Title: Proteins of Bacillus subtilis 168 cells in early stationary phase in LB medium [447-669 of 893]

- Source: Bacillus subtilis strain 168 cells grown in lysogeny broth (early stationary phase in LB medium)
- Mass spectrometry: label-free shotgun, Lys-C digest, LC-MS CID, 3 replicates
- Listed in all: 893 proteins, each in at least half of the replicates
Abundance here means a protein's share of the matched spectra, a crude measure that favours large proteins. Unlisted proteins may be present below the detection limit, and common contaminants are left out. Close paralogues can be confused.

- yvcT – D-glycerate dehydrogenase [A0AAQ3ETW7] [0.063%]
- plsC – 1-acyl-sn-glycerol-3-phosphate acyltransferase [A0A063XIJ6] [0.063%]
- SC09_contig4orf00842 – Nitroreductase [A0A0A1M305] [0.061%]
- aroC – Chorismate synthase [A0A0D1KR08] [0.061%]
- phoE – Phosphatase PhoE [A0AC61Z339] [0.061%]
- floA – Flotillin-like protein FloA [A0A063XA61] [0.061%]
- fliL – Flagellar protein FliL [A0A063XH55] [0.061%]
- frvX – Endo-1,4-beta-glucanase [A0A063XA52] [0.061%]
- rpsP – Small ribosomal subunit protein bS16 [A0A063XHU4] [0.061%]
- B4122_2743 – protein-serine/threonine phosphatase [A0AAP2PYT4] [0.061%]
- phoP – Alkaline phosphatase synthesis transcriptional regulatory protein PhoP [A0A0A0YMM8] [0.061%]
- J5227_16360 – NADP-dependent oxidoreductase [A0A8I1WF17] [0.061%]
- B4122_3442 – Uncharacterized N-acetyltransferase B4122_3442 [A0A164SIP9] [0.061%]
- B4122_0681 – Oligopeptide ABC transporter, ATP-binding protein [A0A0C3JKI4] [0.06%]
- ruvX – Putative pre-16S rRNA nuclease [A0A063XIU9] [0.06%]
- cheV – Chemotaxis protein CheV [A0A8I1WDE8] [0.06%]
- queA – S-adenosylmethionine:tRNA ribosyltransferase-isomerase [A0A063XI68] [0.059%]
- accD – Acetyl-coenzyme A carboxylase carboxyl transferase subunit beta [A0A162TJD6] [0.059%]
- yktB – UPF0637 protein B4122_4437 [A0A0C3L9Y0] [0.059%]
- QL281_09160 – Regulator of flagella formation [A0AAQ3IJM5] [0.059%]
- gabD – Aldehyde dehydrogenase [A0A162UMU6] [0.059%]
- rsbRB – RsbT co-antagonist RsbRB [A0AC62A430] [0.059%]
- yqfO – GTP cyclohydrolase 1 type 2 homolog [A0A0C3LPJ9] [0.057%]
- rdgB – dITP/XTP pyrophosphatase [A0A8I1WDJ5] [0.057%]
- B4122_3162 – YusU family protein [A0A0E1IB68] [0.057%]
- B4122_4804 – Ribose ABC transport system ATP-binding protein RbsA [A0AAP1H7V8] [0.057%]
- rpoD – RNA polymerase sigma factor SigA [A0A0C3EYD2] [0.057%]
- suhB – inositol-phosphate phosphatase [A0AAP2PYY7] [0.057%]
- flgK – Flagellar hook-associated protein 1 [A0AAQ3IIL6] [0.057%]
- lytA – Membrane-bound protein LytA [A0AC61YZL6] [0.057%]
- ytiB – carbonic anhydrase [A0A0C3LF98] [0.057%]
- gpsB – Cell cycle protein GpsB [A0A063XCH5] [0.057%]
- nadK – NAD kinase [A0AAP1E736] [0.055%]
- B4122_4731 – Rrf2-linked NADH-flavin reductase [A0AAP1H6T0] [0.055%]
- yraA – Cysteine protease YraA [A0A063XIA5] [0.055%]
- rpsM – Small ribosomal subunit protein uS13 [A0A063X7B3] [0.055%]
- rnpZA – DNA-directed RNA polymerase subunit epsilon [A0A063XGL2] [0.055%]
- GroEL – Chaperonin GroEL [A0A166U626] [0.055%]
- B4122_4889 – Arginine utilization protein RocB [A0AAP1E6S3] [0.055%]
- gpsA – Glycerol-3-phosphate dehydrogenase [A0A085C709] [0.055%]
- B4122_0305 – D-alanyl-D-alanine carboxypeptidase [A0AAP1HAD2] [0.055%]
- ylbA – YugN family protein [A0AAP2M4D3] [0.055%]
- cah – Cephalosporin C deacetylase [I7EKS8] [0.055%]
- B4122_2244 – ADP-ribose pyrophosphatase [A0AAP1H879] [0.055%]
- pth – Peptidyl-tRNA hydrolase [A0A063XDD9] [0.055%]
- pspA – PspA/IM30 family protein [A0AAQ3EZL6] [0.055%]
- yfkK – UPF0435 protein B4122_2980 [A0A0C3JHW8] [0.055%]
- yvfG – Protein YvfG [A0A063XCN4] [0.055%]
- B4122_1258 – General stress protein [A0A0D1JLJ7] [0.054%]
- yhbY – RNA-binding protein [A0A085C7U1] [0.054%]
- hisC – Histidinol-phosphate aminotransferase [A0AAP1EBU2] [0.054%]
- SC09_Contig19orf00535 – Mannose-6-phosphate isomerase [A0A0D1KTH5] [0.054%]
- dltA – D-alanine--poly(Phosphoribitol) ligase subunit DltA [A0AC62A3M3] [0.054%]
- J5227_20640 – nitrate reductase (quinone) [A0A8I2B787] [0.054%]
- apt – Adenine phosphoribosyltransferase [A0A164Z805] [0.054%]
- ispH – 4-hydroxy-3-methylbut-2-enyl diphosphate reductase [A0AAQ3IHH1] [0.054%]
- topA – DNA topoisomerase 1 [A0A0D1JJD0] [0.054%]
- licT – Transcriptional antiterminator LicT [A0AAX3RLY6] [0.054%]
- cheR – protein-glutamate O-methyltransferase [A3F3N0] [0.054%]
- pepV – Dipeptidase PepV [A0AAP2LYH9] [0.054%]
- secDF – Multifunctional fusion protein [A0A8I1WDE0] [0.053%]
- atpG – ATP synthase gamma chain [A0A085C526] [0.053%]
- skiX – Efflux RND transporter periplasmic adaptor subunit [A0AC62A2T5] [0.051%]
- yutE – DUF86 domain-containing protein [A0A0D1KGX8] [0.051%]
- B4122_0503 – YtxH domain-containing protein [A0AAP1E835] [0.051%]
- murA – UDP-N-acetylglucosamine 1-carboxyvinyltransferase [A0A164YEY9] [0.051%]
- hslR – RQC P-site tRNA stabilizing factor [A0A063XD13] [0.051%]
- SC09_Contig19orf01248 – Processing protease [A0A0D1JJI3] [0.051%]
- ktrC – Ktr system potassium transporter KtrC [A0A063XCX7] [0.051%]
- rpsT – Small ribosomal subunit protein bS20 [A0A086DNG8] [0.051%]
- luxS – S-ribosylhomocysteine lyase [A0A063XCC3] [0.05%]
- pyrE – Orotate phosphoribosyltransferase [A0A8I1WHJ1] [0.05%]
- degR – Activation of degradative enzyme (AprE nprE sacB) [A0AAP1H823] [0.05%]
- A0A0C3JN60 – DinB-like domain-containing protein [0.05%]
- B4122_2972 – PTS system trehalose-specific IIB component / PTS system trehalose-specific IIC component [A0AAP1H9L4] [0.05%]
- iolJ – 6-phospho-5-dehydro-2-deoxy-D-gluconate aldolase [A0AC62A190] [0.05%]
- pyrB – Aspartate carbamoyltransferase [A0A165ADI1] [0.05%]
- yloU – Asp23/Gls24 family envelope stress response protein [A0AC62A324] [0.05%]
- yqcF – Type VII secretion system immunity protein YqcF [A0AAQ3EWJ2] [0.05%]
- mreC – Cell shape-determining protein MreC [A0AAP2M1K5] [0.05%]
- yhdP – Hemolysin family protein [A0A063XIT8] [0.05%]
- xpt – Xanthine phosphoribosyltransferase [A0AAP2M4F6] [0.05%]
- nrdE – Ribonucleoside-diphosphate reductase [A0A8I1WCH9] [0.05%]
- yfhC – Nitroreductase family protein [A0AC62A246] [0.05%]
- rplP – Large ribosomal subunit protein uL16 [A0A063XB41] [0.05%]
- dnaA – Chromosomal replication initiator protein DnaA [A0AAP1H961] [0.05%]
- B4122_3689 – Septum site-determining protein MinD [A0AAP1E8T0] [0.05%]
- folE – GTP cyclohydrolase 1 [A0AAP1E681] [0.05%]
- B4122_0528 – YhfH family protein [A0AAP1E8R0] [0.05%]
- J5227_20810 – Insulinase family protein [A0A8I2B9D0] [0.05%]
- hmoB – Heme-degrading oxygenase HmoB [A0AC61YXJ5] [0.049%]
- J5227_10340 – RNA-binding transcriptional accessory protein [A0A8I1WH99] [0.048%]
- B4122_3956 – Preprotein translocase subunit YajC [A0A0A0YK68] [0.048%]
- SC09_Contig19orf00275 – M42 family metallopeptidase [A0A0D1L0M5] [0.048%]
- pfkB – 1-phosphofructokinase [A0AC62A2Q2] [0.048%]
- sunT – Sublancin transporter SunT [A0AAQ3EPT2] [0.048%]
- deoD – Purine-nucleoside phosphorylase [A0AC61ZYF6] [0.048%]
- der – GTPase Der [A0AAX3RFP5] [0.048%]
- aspA – Aspartate ammonia-lyase [A0A0C3L556] [0.048%]
- mfd – Transcription-repair-coupling factor [A0A8I1WIW1] [0.046%]
- rplV – Large ribosomal subunit protein uL22 [A0AAX3RSH9] [0.046%]
- J5227_11535 – Flavodoxin [A0A8I1WGX4] [0.046%]
- obg – GTPase Obg [A0A063XI56] [0.046%]
- fruA – Fructose-specific PTS transporter subunit EIIC [A0AAP2M458] [0.046%]
- bdbA – Disulfide bond formation protein BdbA [A0AAQ3EMW2] [0.046%]
- B4122_4890 – L-glutamate gamma-semialdehyde dehydrogenase [A0AAP1E4T9] [0.046%]
- motA – Flagellar motor rotation protein MotA [A0A0G2YRH3] [0.046%]
- pyrR – Bifunctional pyrimidine operon transcriptional regulator/uracil phosphoribosyltransferase [A0AC61Z496] [0.045%]
- glyQ – Glycine--tRNA ligase alpha subunit [A0AAP1H6M9] [0.044%]
- rlmKB – Class I SAM-dependent RNA methyltransferase [A0A0D1L6F2] [0.044%]
- comN – Post-transcriptional regulator [A0A0A0YG68] [0.044%]
- B4122_2913 – Glyoxalase family protein [A0A085C1T9] [0.044%]
- spo0F – Sporulation initiation phosphotransferase (Spo0F) [A0A0A0YPY1] [0.044%]
- dat – D-alanine aminotransferase [A0A0D1JH97] [0.044%]
- relA – GTP pyrophosphokinase [A0A063XIU0] [0.044%]
- B4122_3238 – Threonine synthase [A0A164TMU7] [0.044%]
- yrdC – Cysteine hydrolase family protein [A0AAQ3IFJ7] [0.044%]
- ftsX – Cell division protein FtsX [A0AAQ3IGK1] [0.044%]
- rpoZ – DNA-directed RNA polymerase subunit omega [A0AC62A3C2] [0.044%]
- aroB – 3-dehydroquinate synthase [A3F3M8] [0.044%]
- yerH – CamS family sex pheromone protein [A0A063XGH8] [0.044%]
- yqeH – Ribosome biogenesis GTPase YqeH [A0AC61ZYY9] [0.044%]
- rplY – Large ribosomal subunit protein bL25 [A0A063X7X7] [0.044%]
- hslO – 33 kDa chaperonin [A0A063X9K8] [0.044%]
- dapF – Diaminopimelate epimerase [A0AAX3RTC6] [0.042%]
- hemC – Porphobilinogen deaminase [A0A0D1JKX0] [0.042%]
- uvrA – UvrABC system protein A [A0AAQ3ETT5] [0.042%]
- ppaX – Pyrophosphatase PpaX [A0A8I1WE62] [0.042%]
- sunS – SunS family peptide S-glycosyltransferase [A0AAQ3EVM8] [0.042%]
- hemE – Uroporphyrinogen decarboxylase [A0AC62A295] [0.042%]
- fur – Ferric iron uptake transcriptional regulator [A0AC61YV23] [0.042%]
- B4122_1266 – YtoQ family protein [A0A063X8U0] [0.042%]
- infC – Translation initiation factor IF-3 [A0A410YV29] [0.042%]
- darA – Cyclic di-AMP receptor DarA [A0AC61YY20] [0.042%]
- mleA – NAD-dependent malic enzyme [A0AAP2M2J5] [0.042%]
- infA – Translation initiation factor IF-1 [A0A063XCG0] [0.042%]
- rny – Ribonuclease Y [A0A063XGV4] [0.042%]
- tdh – L-threonine 3-dehydrogenase [A0A0D1LA29] [0.042%]
- J5227_01930 – Bifunctional cystathionine gamma-lyase/homocysteine desulfhydrase [A0A8I2B768] [0.042%]
- ydhE1 – Glycosyltransferase [L7V0N1] [0.042%]
- mlpA – Pitrilysin family protein [A0AAP2M3N6] [0.042%]
- B4122_2427 – Cytidine deaminase [A0A063X7Q5] [0.042%]
- bglA – 6-phospho-beta-glucosidase BglA [A0AC62A317] [0.042%]
- SC09_Contig25orf00851 – Assimilatory nitrite reductase small subunit [A0A0D1KPT7] [0.042%]
- ftsE – Cell division ATP-binding protein FtsE [A0AAQ3IIK7] [0.042%]
- pyrD – Dihydroorotate dehydrogenase [A0A165ADE9] [0.042%]
- yokE – PH domain-containing protein [A0AC62A412] [0.042%]
- ytwF – Rhodanese-like domain protein [A0A063X6T0] [0.042%]
- J5227_05645 – ASCH domain-containing protein [A0A8I1WBM6] [0.041%]
- SC09_contig4orf00647 – Cytokinin riboside 5'-monophosphate phosphoribohydrolase [A0A085C4F7] [0.041%]
- Q45676 – Surfactin synthetase [0.041%]
- B4122_2553 – Glutathione-regulated potassium-efflux system ancillary protein KefF [A0AAP1E616] [0.04%]
- ribF – Bifunctional riboflavin kinase/FAD synthetase [A0AC62A319] [0.04%]
- era – GTPase Era [A0AAP1H8H8] [0.04%]
- topB – DNA topoisomerase III [A0AC62A1V2] [0.04%]
- aroK – Shikimate kinase [A0A0D1KXR5] [0.04%]
- cinA – Putative competence-damage inducible protein [A0A8I1WID5] [0.04%]
- comZ – ComG operon transcriptional repressor ComZ [A0A063XDQ2] [0.04%]
- thiE – Thiamine-phosphate synthase [A0AAP1DWI9] [0.04%]
- rapG – Response regulator aspartate phosphatase [A0A0K6M8U4] [0.04%]
- rplX – Large ribosomal subunit protein uL24 [F5HRS7] [0.04%]
- B4122_2587 – PTS system mannose-specific IIB component / PTS system fructose-specific IIB component [A0A0C3JQ41] [0.038%]
- SC09_Contig19orf00154 – Cell wall hydrolase [A0A0D1IR62] [0.038%]
- copZ – Copper chaperone CopZ [A0A0C3JNF4] [0.038%]
- rsmG – Ribosomal RNA small subunit methyltransferase G [A0A165AVD8] [0.038%]
- B4122_3525 – Enoyl-CoA hydratase [A0AAP1E764] [0.038%]
- rok – Transcriptional regulator Rok [A0AC61YWC9] [0.038%]
- ilvC – Ketol-acid reductoisomerase (NADP(+)) [A0A3N6CLT5] [0.038%]
- ribH – 6,7-dimethyl-8-ribityllumazine synthase [A0A8I2B7K9] [0.038%]
- rpe – Ribulose-phosphate 3-epimerase [A0AAP1EBE2] [0.038%]
- qoxB – Cytochrome aa3 quinol oxidase subunit I [A0AC62A0S5] [0.038%]
- ade – Adenine deaminase [A0A8I1WJL4] [0.038%]
- rsfS – Ribosomal silencing factor RsfS [A0A8I1WA05] [0.038%]
- glcK – Glucose kinase GlcK [A0AC61ZYZ4] [0.036%]
- ynzC – UPF0291 protein QL281_00280 [A0AAQ3ENR6] [0.036%]
- pyrK – Dihydroorotate oxidase B electron transfer subunit [A0AC62A2W5] [0.036%]
- J5227_22010 – DsbA family protein [A0A8I1WL38] [0.036%]
- papA – Aminopeptidase PapA [A0A165AJB8] [0.036%]
- SC09_Contig25orf00208 – ABC transporter domain-containing protein [A0A0D1JDH0] [0.036%]
- yqgV – ExtraCellular Mutant Ecm15p [A0A063XCN1] [0.036%]
- iolR – Myo-inositol utilization transcriptional regulator IolR [A0AAQ3EMU9] [0.036%]
- pxpA – 5-oxoprolinase subunit A [A0AAQ3ERW2] [0.036%]
- SC09_Contig19orf00179 – Aminotransferase [A0A0D1JH87] [0.036%]
- ccpA – Catabolite control protein A [A0AAP2LXV2] [0.036%]
- yjcH – Esterase family protein [A0AAP2M2I6] [0.036%]
- ywiB – DUF1934 domain-containing protein [A0A063XD32] [0.036%]
- B4122_3475 – Peptidyl-prolyl cis-trans isomerase [A0A085CB92] [0.036%]
- glpW – HAD family hydrolase [A0AAP2LZF9] [0.036%]
- odhA – 2-oxoglutarate dehydrogenase E1 component [A0A0D1L661] [0.036%]
- yitW – Metal-sulfur cluster assembly factor [A0AAP2PX51] [0.036%]
- sigH – RNA polymerase sporulation sigma factor SigH [A0A8I1WGI5] [0.036%]
- mazG – Nucleoside triphosphate pyrophosphohydrolase [A0A8I2B700] [0.036%]
- fliD – Flagellar hook-associated protein 2 [A0AC61YZM7] [0.036%]
- rnr – Ribonuclease R [A0AAQ3EV93] [0.036%]
- degS – Signal transduction histidine-protein kinase/phosphatase DegS [B6E109] [0.036%]
- hprK – HPr kinase/phosphorylase [A0AAP2M079] [0.035%]
- udk – Uridine kinase [A0A8I1WB99] [0.035%]
- J5227_14680 – SEC-C domain-containing protein [A0A8I2B839] [0.035%]
- ylqF – Ribosome biogenesis GTPase A [A0A8I1WFC9] [0.035%]
- pepA – Probable cytosol aminopeptidase [A0AAQ3IKP6] [0.035%]
- J5227_18585 – DNA sulfur modification protein DndB [A0A8I1WIN9] [0.035%]
- dapB – 4-hydroxy-tetrahydrodipicolinate reductase [A3F364] [0.035%]
- prmA – Ribosomal protein L11 methyltransferase [A0A086DNH4] [0.035%]
- grpE – Protein GrpE [A0A165AKL8] [0.035%]
- trmFO – Methylenetetrahydrofolate--tRNA-(uracil-5-)-methyltransferase TrmFO [A0A0D1KV61] [0.035%]
- ydgI – Nitroreductase family protein [A0A0A1M042] [0.034%]
- coaE – Dephospho-CoA kinase [A0AAP2M1B3] [0.034%]
- spo0J – Stage 0 sporulation protein Spo0J [A0A085C673] [0.032%]
- queF – NADPH-dependent 7-cyano-7-deazaguanine reductase [A0A063X9I2] [0.032%]
- yezG – TIGR01741 family protein [A0AAQ3EVQ4] [0.032%]
- rpmF – Large ribosomal subunit protein bL32 [A0A3A5I502] [0.032%]
- coxB – Cytochrome c oxidase subunit 2 [A0A0G2YRU4] [0.032%]
- SC09_contig4orf00896 – YwpF-like protein [A0A0D1IAK5] [0.032%]
- rpsL – Small ribosomal subunit protein uS12 [A0A063XCJ2] [0.032%]
- cshB – DEAD-box ATP-dependent RNA helicase CshB [A0A0D1KZW3] [0.032%]
- ligA – NAD-dependent DNA ligase LigA [A0AC62A230] [0.032%]
- gsiB – General stress protein [A0A085C317] [0.032%]
- ylbN – DUF177 domain-containing protein [A0A0C3LX26] [0.032%]
- rpoE – Probable DNA-directed RNA polymerase subunit delta [A0A0D1KIU7] [0.032%]
- SC09_contig4orf00343 – Enoyl-CoA hydratase / 3-hydroxyacyl-CoA dehydrogenase [A0A0D1KH74] [0.032%]
- ddcP – Protease DdcP [A0AC61YWM4] [0.032%]
- rplQ – Large ribosomal subunit protein bL17 [A0A063XCG5] [0.032%]
- B4122_4508 – Stage V sporulation protein G [A0AAP1H826] [0.032%]